TGGT1_266060 Small ribosomal subunit protein uS2, Toxoplasma gondii

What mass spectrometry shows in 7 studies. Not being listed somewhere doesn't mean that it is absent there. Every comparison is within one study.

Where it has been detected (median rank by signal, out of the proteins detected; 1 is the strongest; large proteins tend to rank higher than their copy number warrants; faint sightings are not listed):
• cultured cells: no. 56 of 2600 (1 study)
• tachyzoites: no. 82 of 4400 (3 studies, 81 to 330)

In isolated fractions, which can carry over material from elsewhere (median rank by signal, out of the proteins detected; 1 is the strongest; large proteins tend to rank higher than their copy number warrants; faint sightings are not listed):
• tachyzoites, cytoskeleton: no. 43 of 980 (1 study)
• tachyzoites, exosomes: no. 62 of 320 (1 study)
• tachyzoites, vesicle-depleted supernatant: no. 120 of 510 (1 study)

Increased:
• Toxoplasma gondii infection vs uninfected [cultured human cells]: quantified only in infected (n=6)

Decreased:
• iron depletion (deferoxamine) vs control [Toxoplasma gondii GT1 tachyzoites purified from infected human foreskin fibroblast cultures]: 1.7x (n=3)